== dnaX – DNA polymerase III subunit gamma/tau in Bacteroides thetaiotaomicron ==

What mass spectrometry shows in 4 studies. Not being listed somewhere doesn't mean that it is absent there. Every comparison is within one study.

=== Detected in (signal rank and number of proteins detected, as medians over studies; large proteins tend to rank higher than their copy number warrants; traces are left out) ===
  cultured cells (Bacteroides thetaiotaomicron with Agathobacter rectalis) | #550 of 2000 (1 study)
  cultured cells | #960 of 2000 (3 studies, 470 to 1300)

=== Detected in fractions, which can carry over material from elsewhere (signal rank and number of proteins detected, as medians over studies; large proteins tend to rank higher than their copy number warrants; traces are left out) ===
  cultured cells, membranes | #840 of 3200 (1 study)